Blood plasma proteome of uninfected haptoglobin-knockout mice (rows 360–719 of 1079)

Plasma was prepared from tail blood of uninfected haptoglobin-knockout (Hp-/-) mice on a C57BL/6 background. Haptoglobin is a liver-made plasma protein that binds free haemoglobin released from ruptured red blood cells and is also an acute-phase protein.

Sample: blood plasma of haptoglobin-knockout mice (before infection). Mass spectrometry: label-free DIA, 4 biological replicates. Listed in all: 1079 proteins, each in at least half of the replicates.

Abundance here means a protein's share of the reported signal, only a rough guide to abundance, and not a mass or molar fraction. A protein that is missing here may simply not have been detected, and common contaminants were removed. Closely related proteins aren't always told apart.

| rank | gene name | share (ppm) | found in |
| --- | --- | --- | --- |
| 360 | Arhgdia | 13 | 4/4 |
| 361 | Ighv5-15 | 13 | 4/4 |
| 362 | Ftl1 | 13 | 4/4 |
| 363 | Anxa2 | 13 | 4/4 |
| 364 | Selenbp1 | 13 | 4/4 |
| 365 | Psmb3 | 13 | 4/4 |
| 366 | Pdia3 | 13 | 4/4 |
| 367 | Ptprg | 13 | 4/4 |
| 368 | P01629 | 13 | 4/4 |
| 369 | Ltf | 13 | 4/4 |
| 370 | Scgb1a1 | 13 | 4/4 |
| 371 | Atp5f1a | 13 | 4/4 |
| 372 | Loxl1 | 13 | 4/4 |
| 373 | Actr2 | 13 | 4/4 |
| 374 | P4hb | 13 | 4/4 |
| 375 | Coro1a | 13 | 4/4 |
| 376 | Lipc | 13 | 4/4 |
| 377 | Hspa8 | 13 | 4/4 |
| 378 | Minpp1 | 12 | 4/4 |
| 379 | Akr1a1 | 12 | 4/4 |
| 380 | Gstp1 | 12 | 4/4 |
| 381 | Slc4a1 | 12 | 3/4 |
| 382 | Serpinb6 | 12 | 4/4 |
| 383 | Pcyox1 | 12 | 4/4 |
| 384 | Hsp90b1 | 12 | 4/4 |
| 385 | Gpi | 12 | 4/4 |
| 386 | Ran | 12 | 4/4 |
| 387 | Cat | 12 | 4/4 |
| 388 | Calr | 12 | 4/4 |
| 389 | Ube2n | 12 | 4/4 |
| 390 | Tuba8 | 12 | 4/4 |
| 391 | Psma7 | 11 | 4/4 |
| 392 | Idh1 | 11 | 4/4 |
| 393 | Igfbp4 | 11 | 4/4 |
| 394 | Igkv4-72 | 11 | 4/4 |
| 395 | Vim | 11 | 4/4 |
| 396 | Xdh | 11 | 4/4 |
| 397 | Ahcy | 11 | 4/4 |
| 398 | Itgb1 | 11 | 4/4 |
| 399 | Arf3/Arf1/Arf2 | 11 | 4/4 |
| 400 | Tnc | 11 | 4/4 |
| 401 | Ighv5-16 | 11 | 4/4 |
| 402 | Psmb4 | 11 | 4/4 |
| 403 | Il1r2 | 11 | 4/4 |
| 404 | Hint1 | 10 | 4/4 |
| 405 | Apon | 10 | 4/4 |
| 406 | Mmp2 | 10 | 4/4 |
| 407 | Prep | 10 | 3/4 |
| 408 | Atox1 | 10 | 4/4 |
| 409 | Esd | 10 | 4/4 |
| 410 | Idh2 | 10 | 4/4 |
| 411 | Iglc2 | 10 | 4/4 |
| 412 | Spink1 | 10 | 4/4 |
| 413 | Cmpk1 | 10 | 4/4 |
| 414 | Dstn | 10 | 4/4 |
| 415 | F7 | 10 | 4/4 |
| 416 | Mif | 10 | 4/4 |
| 417 | B4galt1 | 10 | 3/4 |
| 418 | Il18bp | 10 | 4/4 |
| 419 | Arpc3 | 10 | 4/4 |
| 420 | Akr1b1 | 9.8 | 4/4 |
| 421 | Napsa | 9.7 | 4/4 |
| 422 | C1qc | 9.6 | 4/4 |
| 423 | Atic | 9.6 | 4/4 |
| 424 | Lgals1 | 9.5 | 4/4 |
| 425 | Abracl | 9.5 | 4/4 |
| 426 | Ighv1-5 | 9.5 | 4/4 |
| 427 | Rpl22 | 9.3 | 4/4 |
| 428 | Umod | 9.3 | 4/4 |
| 429 | Hspa1l | 9.3 | 4/4 |
| 430 | Rab11b | 9.2 | 4/4 |
| 431 | Cdh1 | 9.2 | 4/4 |
| 432 | Hspa4 | 9.1 | 4/4 |
| 433 | Icoslg | 9 | 4/4 |
| 434 | Psmb8 | 8.9 | 4/4 |
| 435 | Slc3a2 | 8.9 | 4/4 |
| 436 | Islr | 8.8 | 4/4 |
| 437 | Slc25a4 | 8.8 | 4/4 |
| 438 | Myl3 | 8.8 | 4/4 |
| 439 | Ctsz | 8.7 | 4/4 |
| 440 | Pnp | 8.7 | 4/4 |
| 441 | Pnp2 | 8.6 | 4/4 |
| 442 | Ghr | 8.6 | 4/4 |
| 443 | Adh1 | 8.3 | 4/4 |
| 444 | Cotl1 | 8.3 | 4/4 |
| 445 | Hspb1 | 8.2 | 4/4 |
| 446 | Vasn | 8.2 | 4/4 |
| 447 | Srm | 8.2 | 4/4 |
| 448 | Glo1 | 8.1 | 4/4 |
| 449 | Crip1 | 8 | 4/4 |
| 450 | Ppib | 8 | 4/4 |
| 451 | Aldob | 8 | 4/4 |
| 452 | Colec10 | 8 | 4/4 |
| 453 | Cstb | 7.9 | 4/4 |
| 454 | Pgam2 | 7.9 | 4/4 |
| 455 | H6pd | 7.9 | 4/4 |
| 456 | Pgam1 | 7.9 | 4/4 |
| 457 | Psmb6 | 7.8 | 3/4 |
| 458 | Dkk3 | 7.8 | 4/4 |
| 459 | Gstm2 | 7.8 | 4/4 |
| 460 | Dsg2 | 7.7 | 4/4 |
| 461 | Cndp2 | 7.7 | 4/4 |
| 462 | Anxa1 | 7.7 | 4/4 |
| 463 | Adh5 | 7.7 | 4/4 |
| 464 | Psmb1 | 7.6 | 4/4 |
| 465 | Psme1 | 7.6 | 4/4 |
| 466 | H3c2 | 7.5 | 4/4 |
| 467 | Fth1 | 7.5 | 4/4 |
| 468 | Plxdc2 | 7.5 | 4/4 |
| 469 | Taldo1 | 7.5 | 4/4 |
| 470 | Anxa5 | 7.5 | 4/4 |
| 471 | Chil3 | 7.4 | 4/4 |
| 472 | Rnh1 | 7.4 | 4/4 |
| 473 | Reg3g | 7.4 | 4/4 |
| 474 | Ppp2cb/Ppp2ca | 7.3 | 4/4 |
| 475 | Psma2 | 7.3 | 4/4 |
| 476 | Hspe1 | 7.3 | 3/4 |
| 477 | Anpep | 7.3 | 4/4 |
| 478 | Ces3a | 7.2 | 4/4 |
| 479 | Icam2 | 7.2 | 4/4 |
| 480 | S100a4 | 7.2 | 4/4 |
| 481 | Cap1 | 7.1 | 4/4 |
| 482 | Dpt | 7.1 | 4/4 |
| 483 | Pgls | 7.1 | 4/4 |
| 484 | Dcn | 7.1 | 4/4 |
| 485 | Pgd | 7 | 4/4 |
| 486 | Gstm1 | 7 | 4/4 |
| 487 | Adgrf5 | 6.9 | 4/4 |
| 488 | Adgre5 | 6.9 | 4/4 |
| 489 | Try5/Try4 | 6.9 | 4/4 |
| 490 | Sfn | 6.9 | 4/4 |
| 491 | Eif6 | 6.8 | 3/4 |
| 492 | Tagln2 | 6.8 | 4/4 |
| 493 | Ctsd | 6.8 | 4/4 |
| 494 | Impa1 | 6.8 | 4/4 |
| 495 | Bpifa2 | 6.8 | 4/4 |
| 496 | Tubb2a | 6.7 | 4/4 |
| 497 | Sri | 6.7 | 4/4 |
| 498 | Actn1 | 6.7 | 4/4 |
| 499 | Adk | 6.7 | 4/4 |
| 500 | Ppa1 | 6.7 | 4/4 |
| 501 | Ube2l3 | 6.6 | 3/4 |
| 502 | Got1 | 6.6 | 4/4 |
| 503 | Cd248 | 6.5 | 4/4 |
| 504 | Rab5a | 6.4 | 4/4 |
| 505 | Gsr | 6.3 | 4/4 |
| 506 | Capg | 6.3 | 4/4 |
| 507 | Pygm | 6.2 | 4/4 |
| 508 | Pdcd6 | 6.2 | 4/4 |
| 509 | Tubb1 | 6.2 | 4/4 |
| 510 | Bpgm | 6.2 | 4/4 |
| 511 | Cbr1 | 6.1 | 4/4 |
| 512 | Ngp | 6.1 | 3/4 |
| 513 | Ckm | 6.1 | 4/4 |
| 514 | Capn2 | 6.1 | 4/4 |
| 515 | Ganab | 5.9 | 4/4 |
| 516 | Ywhah | 5.9 | 4/4 |
| 517 | Npl | 5.9 | 4/4 |
| 518 | Fermt3 | 5.8 | 4/4 |
| 519 | Heg1 | 5.8 | 4/4 |
| 520 | Dpp4 | 5.8 | 4/4 |
| 521 | Prg4 | 5.8 | 4/4 |
| 522 | Mug2 | 5.8 | 4/4 |
| 523 | Vat1 | 5.7 | 4/4 |
| 524 | Enpp2 | 5.7 | 4/4 |
| 525 | Angptl6 | 5.7 | 4/4 |
| 526 | Col11a2 | 5.7 | 4/4 |
| 527 | Cela2a | 5.7 | 4/4 |
| 528 | Cdc42 | 5.7 | 4/4 |
| 529 | Psmb7 | 5.7 | 4/4 |
| 530 | Blvra | 5.7 | 4/4 |
| 531 | Mstn | 5.7 | 4/4 |
| 532 | Uba1 | 5.6 | 4/4 |
| 533 | Ctsl | 5.6 | 4/4 |
| 534 | Rpl31 | 5.6 | 3/4 |
| 535 | Rpsa | 5.6 | 4/4 |
| 536 | Dars1 | 5.5 | 4/4 |
| 537 | Ube2v1/Ube2v2 | 5.5 | 4/4 |
| 538 | Actr3 | 5.5 | 4/4 |
| 539 | Ube2d3/Ube2d2 | 5.5 | 4/4 |
| 540 | Rps21 | 5.5 | 3/4 |
| 541 | Cycs | 5.5 | 4/4 |
| 542 | Psmb5 | 5.4 | 4/4 |
| 543 | Dhrs11 | 5.3 | 4/4 |
| 544 | Ctbs | 5.3 | 4/4 |
| 545 | Atp5f1b | 5.3 | 4/4 |
| 546 | Rhoa | 5.3 | 4/4 |
| 547 | Ldhb | 5.3 | 4/4 |
| 548 | Chit1 | 5.3 | 4/4 |
| 549 | Lgals3 | 5.3 | 3/4 |
| 550 | Serpinb5 | 5.2 | 4/4 |
| 551 | Dpysl2 | 5.2 | 4/4 |
| 552 | Ywhab | 5.2 | 4/4 |
| 553 | Timp3 | 5.1 | 4/4 |
| 554 | Lta4h | 5.1 | 4/4 |
| 555 | Hnrnpa3 | 5.1 | 4/4 |
| 556 | Lrp1 | 5.1 | 4/4 |
| 557 | St13 | 5.1 | 4/4 |
| 558 | Arhgap1 | 5 | 4/4 |
| 559 | Psmb10 | 5 | 4/4 |
| 560 | Otub1 | 5 | 4/4 |
| 561 | Ide | 5 | 3/4 |
| 562 | Aspn | 5 | 4/4 |
| 563 | Dnm2 | 4.9 | 4/4 |
| 564 | Cd14 | 4.9 | 4/4 |
| 565 | Rps16 | 4.9 | 4/4 |
| 566 | Kctd12 | 4.9 | 4/4 |
| 567 | Gpx4 | 4.9 | 4/4 |
| 568 | Anxa8 | 4.9 | 4/4 |
| 569 | Pdgfra | 4.9 | 4/4 |
| 570 | Olfml3 | 4.9 | 3/4 |
| 571 | Park7 | 4.9 | 4/4 |
| 572 | Rab7a | 4.9 | 4/4 |
| 573 | Ogn | 4.8 | 4/4 |
| 574 | Erap1 | 4.8 | 4/4 |
| 575 | Calm1/Calm2/Calm3 | 4.8 | 4/4 |
| 576 | Uap1l1 | 4.8 | 4/4 |
| 577 | Cela1 | 4.8 | 4/4 |
| 578 | Pabpc1 | 4.7 | 4/4 |
| 579 | Sell | 4.7 | 4/4 |
| 580 | Ywhaq | 4.7 | 4/4 |
| 581 | Rps3 | 4.7 | 4/4 |
| 582 | Lcn2 | 4.6 | 4/4 |
| 583 | Ctso | 4.6 | 4/4 |
| 584 | Pgp | 4.6 | 4/4 |
| 585 | Hsp90aa1 | 4.6 | 4/4 |
| 586 | Ighv8-5 | 4.6 | 4/4 |
| 587 | Ighv1-11 | 4.5 | 3/4 |
| 588 | Eef1g | 4.5 | 4/4 |
| 589 | Itgb3 | 4.5 | 4/4 |
| 590 | Ppp2r1a | 4.5 | 4/4 |
| 591 | Gdi1 | 4.4 | 4/4 |
| 592 | Ighv11-1 | 4.4 | 3/4 |
| 593 | Aldh1a1 | 4.4 | 4/4 |
| 594 | Ranbp1 | 4.4 | 4/4 |
| 595 | Got2 | 4.4 | 4/4 |
| 596 | Antxr2 | 4.3 | 4/4 |
| 597 | Cltc | 4.3 | 4/4 |
| 598 | Dnpep | 4.3 | 4/4 |
| 599 | Rps13 | 4.3 | 4/4 |
| 600 | Ehd1 | 4.3 | 4/4 |
| 601 | Csrp1 | 4.2 | 4/4 |
| 602 | Apof | 4.2 | 4/4 |
| 603 | Ighv9-1 | 4.2 | 4/4 |
| 604 | Col6a3 | 4.2 | 4/4 |
| 605 | Cct7 | 4.2 | 4/4 |
| 606 | Rps7 | 4.2 | 4/4 |
| 607 | Capns1 | 4.2 | 4/4 |
| 608 | Gnptg | 4.2 | 4/4 |
| 609 | Usp5 | 4.1 | 4/4 |
| 610 | Fh | 4.1 | 4/4 |
| 611 | Acta2 | 4.1 | 4/4 |
| 612 | Pcbp2 | 4.1 | 4/4 |
| 613 | Nrp1 | 4.1 | 4/4 |
| 614 | Rps18 | 4.1 | 4/4 |
| 615 | H2az1/H2az2 | 4.1 | 4/4 |
| 616 | Eif5a | 4 | 4/4 |
| 617 | Ahnak | 4 | 4/4 |
| 618 | Niban2 | 4 | 3/4 |
| 619 | Ctrb1 | 4 | 4/4 |
| 620 | Psmc5 | 4 | 4/4 |
| 621 | Capn1 | 4 | 4/4 |
| 622 | Dsc2 | 4 | 3/4 |
| 623 | Ptpa | 4 | 2/4 |
| 624 | Vwa5a | 3.9 | 4/4 |
| 625 | Cryab | 3.9 | 4/4 |
| 626 | Cyb5r3 | 3.9 | 3/4 |
| 627 | Ncl | 3.9 | 4/4 |
| 628 | Hal | 3.9 | 3/4 |
| 629 | Iqgap1 | 3.9 | 4/4 |
| 630 | Pebp1 | 3.8 | 4/4 |
| 631 | Nucb1 | 3.8 | 4/4 |
| 632 | Vdac2 | 3.8 | 4/4 |
| 633 | Ces2a | 3.8 | 4/4 |
| 634 | Ighv7-4 | 3.8 | 4/4 |
| 635 | Mdh2 | 3.7 | 4/4 |
| 636 | Rab1b | 3.7 | 4/4 |
| 637 | Mat2a | 3.7 | 3/4 |
| 638 | Aldh2 | 3.7 | 4/4 |
| 639 | Slc25a5 | 3.7 | 3/4 |
| 640 | Fgl1 | 3.7 | 4/4 |
| 641 | Ube2k | 3.7 | 4/4 |
| 642 | Rps4x | 3.7 | 4/4 |
| 643 | Sparc | 3.7 | 4/4 |
| 644 | Ighv5-4 | 3.7 | 3/4 |
| 645 | Lims1 | 3.7 | 4/4 |
| 646 | Capzb | 3.7 | 4/4 |
| 647 | Ilk | 3.6 | 4/4 |
| 648 | Ehd2 | 3.6 | 4/4 |
| 649 | Cct5 | 3.6 | 4/4 |
| 650 | Apeh | 3.6 | 4/4 |
| 651 | Blmh | 3.5 | 4/4 |
| 652 | Myh7 | 3.5 | 4/4 |
| 653 | Hars1 | 3.5 | 4/4 |
| 654 | Ola1 | 3.5 | 4/4 |
| 655 | Rps20 | 3.5 | 4/4 |
| 656 | Sirpa | 3.5 | 3/4 |
| 657 | Cct8 | 3.4 | 4/4 |
| 658 | Spon1 | 3.4 | 3/4 |
| 659 | Anp32b | 3.4 | 3/4 |
| 660 | Gp5 | 3.3 | 4/4 |
| 661 | Igfbp5 | 3.3 | 4/4 |
| 662 | G6pdx | 3.3 | 4/4 |
| 663 | Me1 | 3.3 | 4/4 |
| 664 | Tcp1 | 3.3 | 4/4 |
| 665 | Igkv8-19 | 3.3 | 3/4 |
| 666 | Reln | 3.3 | 3/4 |
| 667 | Comp | 3.2 | 4/4 |
| 668 | Rsu1 | 3.2 | 4/4 |
| 669 | Pafah1b2 | 3.2 | 4/4 |
| 670 | Tpm2 | 3.2 | 4/4 |
| 671 | Pecam1 | 3.2 | 4/4 |
| 672 | Glod4 | 3.2 | 4/4 |
| 673 | Procr | 3.1 | 4/4 |
| 674 | Fscn1 | 3.1 | 4/4 |
| 675 | Lrrn4 | 3.1 | 4/4 |
| 676 | Cand1 | 3.1 | 4/4 |
| 677 | Cct3 | 3.1 | 4/4 |
| 678 | Col18a1 | 3.1 | 4/4 |
| 679 | Nme1 | 3.1 | 4/4 |
| 680 | Col12a1 | 3.1 | 4/4 |
| 681 | Ighv3-6 | 3.1 | 4/4 |
| 682 | Impdh2 | 3.1 | 4/4 |
| 683 | Tpi1 | 3.1 | 4/4 |
| 684 | Mertk | 3 | 3/4 |
| 685 | Gss | 3 | 4/4 |
| 686 | Igfbp2 | 3 | 4/4 |
| 687 | Sars1 | 3 | 4/4 |
| 688 | B4galnt1 | 3 | 4/4 |
| 689 | Angptl3 | 3 | 4/4 |
| 690 | Cad | 3 | 4/4 |
| 691 | Plek | 3 | 4/4 |
| 692 | Rps3a | 3 | 4/4 |
| 693 | Samhd1 | 3 | 4/4 |
| 694 | Stom | 2.9 | 4/4 |
| 695 | Dnase1 | 2.9 | 4/4 |
| 696 | Dpp3 | 2.9 | 4/4 |
| 697 | Ddx39b | 2.9 | 4/4 |
| 698 | Fus | 2.9 | 3/4 |
| 699 | Psmc1 | 2.9 | 4/4 |
| 700 | Elob | 2.9 | 3/4 |
| 701 | Tgm2 | 2.8 | 4/4 |
| 702 | Arg1 | 2.8 | 2/4 |
| 703 | Rack1 | 2.8 | 4/4 |
| 704 | Fasn | 2.8 | 4/4 |
| 705 | Hnrnpk | 2.8 | 4/4 |
| 706 | Rplp2 | 2.8 | 4/4 |
| 707 | Pgm1 | 2.8 | 3/4 |
| 708 | Macroh2a1 | 2.8 | 3/4 |
| 709 | Banf1 | 2.8 | 4/4 |
| 710 | Hspg2 | 2.8 | 4/4 |
| 711 | Atp6v1a | 2.7 | 4/4 |
| 712 | Eml2 | 2.7 | 4/4 |
| 713 | Aldh3a1 | 2.7 | 4/4 |
| 714 | Csf1 | 2.7 | 3/4 |
| 715 | Arpc2 | 2.7 | 4/4 |
| 716 | Tnxb | 2.7 | 4/4 |
| 717 | Lmna | 2.7 | 4/4 |
| 718 | Hagh | 2.7 | 4/4 |
| 719 | Aldh9a1 | 2.7 | 4/4 |